# Membrane proteins of Synechococcus elongatus PCC 7942 grown under standard growth light (rows 1–192 of 578)

Cells of the rod-shaped cyanobacterium Synechococcus elongatus PCC 7942 were grown for 14 days under continuous white light of 40 µmol photons m-2 s-1, the standard growth condition in a study of how thylakoid membranes form. Thylakoids are the internal membranes that carry photosystems I and II, cytochrome b6f, NDH-1 and ATP synthase. Cells were broken with glass beads, and membranes were collected by medium-speed centrifugation and digested for mass spectrometry.

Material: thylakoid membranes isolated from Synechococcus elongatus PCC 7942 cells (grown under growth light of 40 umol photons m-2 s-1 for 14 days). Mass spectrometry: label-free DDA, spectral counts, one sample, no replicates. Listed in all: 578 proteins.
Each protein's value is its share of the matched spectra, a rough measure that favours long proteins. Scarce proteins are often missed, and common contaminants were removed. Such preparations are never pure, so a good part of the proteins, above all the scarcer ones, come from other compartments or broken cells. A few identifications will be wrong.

Synpcc7942_0328 (Phycobiliprotein ApcE) [Q31RF9]: 1.1%; psaB (Photosystem I P700 chlorophyll a apoprotein A2) [Q31LJ1]: 0.91%; tuf (Elongation factor Tu) [P33171]: 0.87%; Synpcc7942_0260 (ATPase) [Q31RM7]: 0.85%; psbB (Photosystem II CP47 reaction center protein) [P31094]: 0.83%; cpcB1 (C-phycocyanin beta subunit) [P06539]: 0.83%; Synpcc7942_2444 (Phosphate-binding protein) [Q31KE5]: 0.82%; psbC (Photosystem II CP43 reaction center protein) [P11004]: 0.78%; groEL (Chaperonin GroEL) [P22879]: 0.76%; cpcA1 (C-phycocyanin alpha subunit) [P13530]: 0.76%; rpoC2 (DNA-directed RNA polymerase subunit beta') [Q31N15]: 0.73%.
Synpcc7942_1002 (Photosystem I reaction center subunit II) [Q31PI7]: 0.73%; atpD (ATP synthase subunit beta) [Q31KS4]: 0.71%; psaC (Photosystem I iron-sulfur center) [Q31QV2]: 0.67%; Synpcc7942_0700 (UspA domain-containing protein) [Q31QD7]: 0.65%; nrtA (Nitrate/nitrite binding protein NrtA) [P38043]: 0.62%; cbbL (Ribulose bisphosphate carboxylase large chain) [Q31NB3]: 0.6%; Synpcc7942_0834 (DUF1400 domain-containing protein) [Q31Q04]: 0.58%; Synpcc7942_2156 (Glutamine synthetase) [Q31L83]: 0.58%; Synpcc7942_2030 (Phycobilisome rod-core linker polypeptide) [Q31LK9]: 0.58%; zwf (Glucose-6-phosphate 1-dehydrogenase) [P29686]: 0.58%; rpoB (DNA-directed RNA polymerase subunit beta) [Q31N17]: 0.56%.
psaA (Photosystem I P700 chlorophyll a apoprotein A1) [Q31LJ0]: 0.56%; psbD1 (Photosystem II D2 protein) [P11005]: 0.56%; psaL (Photosystem I reaction center subunit XI) [P95822]: 0.56%; fusA (Elongation factor G) [Q31PV4]: 0.54%; secA (Protein translocase subunit SecA) [Q55357]: 0.54%; mreB (Cell shape-determining protein MreB) [Q31RI7]: 0.54%; Synpcc7942_0326 (Allophycocyanin, beta subunit) [Q31RG1]: 0.51%; SEA0022 (Protochlorophyllide reductase) [Q935X4]: 0.51%; psbO (Photosystem II extrinsic protein O) [P11472]: 0.51%; atpA (ATP synthase subunit alpha) [Q31RF1]: 0.49%; sphX (Protein SphX) [P39665]: 0.49%.
pstB (Phosphate import ATP-binding protein PstB) [Q31KE8]: 0.47%; Synpcc7942_0417 (Uncharacterized AAA domain-containing protein ycf46) [Q31R70]: 0.47%; Synpcc7942_0928 (Outer envelope membrane protein) [Q31PR1]: 0.47%; SEA0026 (Band 7 protein) [Q54705]: 0.47%; kaiC (Circadian clock oscillator protein KaiC) [Q79PF4]: 0.47%; Synpcc7942_1050 (Phycobilisome rod linker polypeptide) [Q31PD9]: 0.47%; dnaK2 (Chaperone protein dnaK2) [P50021]: 0.45%; ndhH (NAD(P)H-quinone oxidoreductase subunit H) [Q31ME6]: 0.45%; Synpcc7942_0327 (Allophycocyanin alpha chain) [Q31RG0]: 0.44%; rpsC (Small ribosomal subunit protein uS3) [Q31L13]: 0.42%; katG (Catalase-peroxidase) [Q31MN3]: 0.42%.
Synpcc7942_1049 (Phycobilisome rod linker polypeptide) [Q31PE0]: 0.42%; Synpcc7942_2071 (ATPase) [Q31LG8]: 0.42%; Synpcc7942_1250 (Photosystem I reaction center subunit III) [Q31NT9]: 0.4%; psbA1 (Photosystem II protein D1 1) [P04996]: 0.4%; tal (Transaldolase) [Q31KU2]: 0.38%; pgk (Phosphoglycerate kinase) [Q31P73]: 0.38%; Synpcc7942_2453 (Type IV pilus assembly protein PilM) [Q31KD6]: 0.38%; gnd (6-phosphogluconate dehydrogenase, decarboxylating) [P21577]: 0.38%; Synpcc7942_0244 (Alpha-1,4 glucan phosphorylase) [Q31RP3]: 0.36%; Synpcc7942_1397 (Uncharacterized protein) [Q31NE2]: 0.36%; Synpcc7942_1453 (Probable transcriptional regulator ycf27) [Q31N86]: 0.34%.
SEA0027 (Band 7 protein) [Q54704]: 0.34%; rpsB (Small ribosomal subunit protein uS2) [Q31K59]: 0.34%; carB (Carbamoyl phosphate synthase large chain) [Q31QC6]: 0.33%; Synpcc7942_1464 (Probable porin) [Q31N75]: 0.33%; Synpcc7942_2450 (General secretion pathway protein D) [Q31KD9]: 0.33%; Synpcc7942_0614 (DUF3352 domain-containing protein) [Q31QM3]: 0.33%; Synpcc7942_1761 (Outer membrane efflux protein) [Q31MC8]: 0.33%; nrtC (Nitrate import ATP-binding protein NrtC) [P38045]: 0.33%; Synpcc7942_2368 (Secretion protein HlyD) [Q31KM1]: 0.33%; Synpcc7942_0158 (Rhodanese-like) [Q31RX9]: 0.31%; ilvC (Ketol-acid reductoisomerase (NADP(+))) [Q31MY7]: 0.31%.
Synpcc7942_0385 (Geranylgeranyl reductase) [Q31RA2]: 0.31%; psfR (PsbAI-stimulating factor) [Q83ZP4]: 0.31%; Synpcc7942_0583 (Mg-protoporphyrin IX chelatase) [Q31QQ4]: 0.31%; infB (Translation initiation factor IF-2) [Q31LL9]: 0.31%; sek0027 (SLH domain-containing protein) [Q8GMR4]: 0.31%; tig (Trigger factor) [Q935Z3]: 0.31%; Synpcc7942_0391 (DUF1400 domain-containing protein) [Q31R96]: 0.29%; acsA (Acetyl-coenzyme A synthetase) [Q31NI7]: 0.29%; topA (DNA topoisomerase 1) [P34185]: 0.29%; Synpcc7942_0682 (Uncharacterized protein) [Q31QF5]: 0.29%; cbbA (Fructose-1,6-bisphosphate aldolase) [Q8VW88]: 0.29%.
Synpcc7942_2566 (peptidylprolyl isomerase) [Q31K23]: 0.29%; nusA (Transcription termination/antitermination protein NusA) [Q31LL7]: 0.29%; Synpcc7942_1604 (DUF3370 domain-containing protein) [Q31MT5]: 0.27%; Synpcc7942_0013 (Uncharacterized protein) [Q31SC4]: 0.27%; hemH (Ferrochelatase) [Q31S00]: 0.27%; SEB0035 (DNA gyrase subunit B) [Q8GIT7]: 0.27%; ndhK (NAD(P)H-quinone oxidoreductase subunit K) [Q31P08]: 0.27%; ccmM (Carboxysome assembly protein CcmM) [Q03513]: 0.27%; tsf (Elongation factor Ts) [Q31K58]: 0.27%; rpoC1 (DNA-directed RNA polymerase subunit gamma) [P42079]: 0.27%; ndhJ (NAD(P)H-quinone oxidoreductase subunit J) [Q31P07]: 0.25%.
Synpcc7942_1136 (Aminopeptidase N) [Q31P53]: 0.25%; Synpcc7942_1635 (Probable porin major outer membrane protein) [Q31MQ4]: 0.25%; SEM0037 (ATP-binding region, ATPase-like) [Q79N42]: 0.25%; Synpcc7942_0098 (Pyruvate kinase) [Q31S39]: 0.25%; Synpcc7942_0808 (sucrose-phosphate synthase) [Q31Q29]: 0.25%; Synpcc7942_2588 (3-octaprenyl-4hydroxybenzoate decarboxylase) [Q31K01]: 0.25%; Synpcc7942_0843 (Uncharacterized protein) [Q31PZ5]: 0.25%; Synpcc7942_0100 (Uncharacterized protein) [Q31S37]: 0.25%; Synpcc7942_0788 (Glutathione S-transferase) [Q31Q49]: 0.24%; dnaK3 (Chaperone protein dnaK3) [P50022]: 0.24%; Synpcc7942_2349 (Twitching motility protein) [Q31KP0]: 0.24%.
Synpcc7942_1831 (IMP dehydrogenase related 2) [Q31M58]: 0.24%; Synpcc7942_0903 (Aconitate hydratase B) [Q31PT6]: 0.24%; Synpcc7942_0622 (ATPase) [Q31QL5]: 0.24%; Synpcc7942_1268 (Phosphoglucomutase) [Q31NS1]: 0.24%; Synpcc7942_0978 (Ferredoxin--NADP reductase) [Q31PL1]: 0.24%; Synpcc7942_0781 (Phosphoenolpyruvate synthase) [Q31Q56]: 0.24%; accD (Acetyl-coenzyme A carboxylase carboxyl transferase subunit beta) [Q54776]: 0.24%; Synpcc7942_0304 (Plastoquinone biosynthesis coenzyme/ Coq4 family protein) [Q31RI3]: 0.24%; Synpcc7942_0505 (D-fructose 1,6-bisphosphatase class 2/sedoheptulose 1,7-bisphosphatase) [Q31QY2]: 0.24%; Synpcc7942_1943 (Cell division protein Ftn2) [Q93AK0]: 0.24%; psb27 (Photosystem II lipoprotein Psb27) [Q31RE4]: 0.22%.
Synpcc7942_0694 (SSU ribosomal protein S1P) [Q31QE3]: 0.22%; Synpcc7942_0240 (Allophycocyanin alpha-B chain) [Q31RP7]: 0.22%; Synpcc7942_2070 (Twitching motility protein) [Q31LG9]: 0.22%; synR (SynR) [Q31KD0]: 0.22%; SEA0029 (Branched-chain amino-acid ABC transport system periplasmic binding protein) [Q935X0]: 0.22%; Synpcc7942_1911 (Cold shock protein) [Q31LX8]: 0.22%; ftsZ (Cell division protein FtsZ) [O85785]: 0.22%; rpoA (DNA-directed RNA polymerase subunit alpha) [Q31L30]: 0.22%; Synpcc7942_2452 (Tfp pilus assembly protein PilN-like) [Q31KD7]: 0.22%; idiA (Iron deficiency-induced protein A) [Q31L64]: 0.2%; pnp (Polyribonucleotide nucleotidyltransferase) [Q31KE9]: 0.2%.
Synpcc7942_2388 (Oxalate decarboxylase) [Q31KK1]: 0.2%; Synpcc7942_2469 (Uncharacterized protein) [Q31KC0]: 0.2%; ndhI (NAD(P)H-quinone oxidoreductase subunit I) [Q31NJ5]: 0.2%; Synpcc7942_1275 (DUF389 domain-containing protein) [Q31NR4]: 0.2%; SEB0018 (DhnA) [Q935X8]: 0.2%; Synpcc7942_1501 (D-3-phosphoglycerate dehydrogenase) [Q31N38]: 0.2%; Synpcc7942_2359 (Na+/H+ antiporter) [Q31KN0]: 0.2%; anL05 (ANL05) [Q8KUW8]: 0.2%; Synpcc7942_2360 (N-acetylmuramoyl-L-alanine amidase) [Q31KM9]: 0.2%; Synpcc7942_1059 (DUF1517 domain-containing protein) [Q31PD0]: 0.2%; Synpcc7942_2282 (histidine kinase) [Q31KV7]: 0.2%.
Synpcc7942_1858 (heme oxygenase (biliverdin-producing)) [Q9Z3G6]: 0.2%; atpG (ATP synthase gamma chain) [Q31RF0]: 0.2%; glgA (Glycogen synthase) [Q935Y7]: 0.2%; Synpcc7942_1617 (Inner membrane protein-like) [Q31MS2]: 0.2%; Synpcc7942_2044 (PRC-barrel domain-containing protein) [Q31LJ5]: 0.2%; Synpcc7942_2080 (Probable phosphoketolase) [Q31LF9]: 0.2%; Synpcc7942_0794 (Membrane-associated 30 kD protein-like) [Q31Q43]: 0.2%; Synpcc7942_1329 (TPM domain-containing protein) [Q31NL0]: 0.18%; grpE (Protein GrpE) [Q59984]: 0.18%; Synpcc7942_0399 (Zn-dependent hydrolase) [Q31R88]: 0.18%; rplJ (Large ribosomal subunit protein uL10) [Q31QK5]: 0.18%.
Synpcc7942_0878 (Ribonuclease, Rne/Rng family) [Q31PW1]: 0.18%; Synpcc7942_1402 (DZANK-type domain-containing protein) [Q31ND7]: 0.18%; Synpcc7942_2069 (Fimbrial assembly protein PilC-like) [Q31LH0]: 0.18%; sbpA (Sulfate-binding protein) [P27366]: 0.18%; ffh (Signal recognition particle protein) [Q55311]: 0.18%; hemL (Glutamate-1-semialdehyde 2,1-aminomutase) [Q31QJ2]: 0.18%; Synpcc7942_0315 (Adenylosuccinate lyase) [Q31RH2]: 0.18%; Synpcc7942_0593 (DUF3887 domain-containing protein) [Q31QP4]: 0.18%; Synpcc7942_0896 (Septum site-determining protein MinD) [Q31PU3]: 0.18%; Synpcc7942_0918 (Long-chain-fatty-acid CoA ligase) [Q31PS1]: 0.18%; Synpcc7942_1132 (AprE-like beta-barrel domain-containing protein) [Q31P57]: 0.18%.
thf1 (Protein Thf1) [Q31MY4]: 0.18%; Synpcc7942_1809 (Flavoprotein) [Q31M80]: 0.18%; Synpcc7942_2412 (SPFH domain, Band 7 family protein) [Q31KH7]: 0.18%; recA (Protein RecA) [Q31RD9]: 0.18%; Synpcc7942_0481 (Protease) [Q31R06]: 0.18%; Synpcc7942_0181 (ATPase) [Q31RV6]: 0.18%; Synpcc7942_0712 (Carboxyl-terminal-processing protease) [Q31QC5]: 0.18%; Synpcc7942_1294 (Serine/threonine-protein kinase B) [Q31NP5]: 0.18%; clpB2 (Chaperone protein ClpB 2) [O34209]: 0.18%; Synpcc7942_2451 (Type IV pilus assembly protein PilO) [Q31KD8]: 0.16%; Synpcc7942_0139 (Acetolactate synthase) [Q31RZ8]: 0.16%.
psbV (Photosystem II extrinsic protein V) [Q31LM9]: 0.16%; cbbS (Ribulose bisphosphate carboxylase small subunit) [Q31NB2]: 0.16%; SEN0022 (Uncharacterized protein SEN0022) [Q8GJL8]: 0.16%; Synpcc7942_0620 (Outer membrane protein) [Q31QL7]: 0.16%; purC (Phosphoribosylaminoimidazole-succinocarboxamide synthase) [Q31PR2]: 0.16%; petC (Cytochrome b6-f complex iron-sulfur subunit) [Q31NV7]: 0.16%; petA (Cytochrome f) [Q31NV8]: 0.16%; trxA (Thioredoxin 1) [P12243]: 0.16%; secD (Protein translocase subunit SecD) [Q31RZ5]: 0.16%; Synpcc7942_1634 (Adenylate kinase) [Q31MQ5]: 0.16%; nusB (Transcription antitermination protein NusB) [Q8GIR7]: 0.16%.
Synpcc7942_1295 (Phospholipid/glycerol acyltransferase) [Q31NP4]: 0.16%; Synpcc7942_1719 (Isocitrate dehydrogenase) [Q31MH0]: 0.16%; Synpcc7942_1861 (Periplasmic binding protein of ABC transporter for natural amino acids) [Q31M28]: 0.16%; ppc (Phosphoenolpyruvate carboxylase) [Q31KY7]: 0.16%; Synpcc7942_2035 (Rieske domain-containing protein) [Q31LK4]: 0.16%; rplL (Large ribosomal subunit protein bL12) [Q31QK6]: 0.16%; Synpcc7942_1224 (ABC-transporter membrane fusion protein) [Q31NW5]: 0.16%; Synpcc7942_1015 (Methyl-accepting chemotaxis sensory transducer) [Q31PH4]: 0.16%; Synpcc7942_0641 (succinate dehydrogenase) [Q31QJ6]: 0.16%; nusG (Transcription termination/antitermination protein NusG) [Q31QK2]: 0.16%; Synpcc7942_1942 (thioredoxin-dependent peroxiredoxin) [Q31LU7]: 0.16%.
Synpcc7942_2326 (SIMPL domain-containing protein) [Q31KR3]: 0.15%; apcF (Allophycocyanin, beta subunit) [O50209]: 0.15%; Synpcc7942_2576 (Peptidase M50 domain-containing protein) [Q31K13]: 0.15%; Synpcc7942_2449 (1-Cys peroxiredoxin) [Q31KE0]: 0.15%; gyrA (DNA gyrase subunit A) [Q31RN3]: 0.15%.

Photosystem I (PsaA, PsaB, PsaC, PsaL, PsaD) and photosystem II subunits (core CP47, CP43, D1, D2 and the extrinsic PsbO) rank high, as does ATP synthase, together with phycobilisome proteins such as the core-membrane linker ApcE and phycocyanin. The pellet is a crude membrane fraction rather than purified thylakoids. It also carries plasma membrane and periplasmic proteins such as the nitrate-binding NrtA and the phosphate-binding protein, as well as abundant soluble proteins including elongation factor Tu, GroEL, RNA polymerase and the Rubisco large subunit. Values are each protein's share of the spectra in a single sample, not absolute amounts.